**NCU08946 (Prohibitin), Neurospora crassa**

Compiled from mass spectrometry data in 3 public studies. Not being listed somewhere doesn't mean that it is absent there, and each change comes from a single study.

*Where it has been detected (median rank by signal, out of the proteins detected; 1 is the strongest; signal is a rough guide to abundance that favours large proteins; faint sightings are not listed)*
cultured cells	rank 480 of 3200 (2 studies, 390 to 560)
mycelium	rank 600 of 3600 (1 study)
conidia	rank 620 of 3600 (1 study)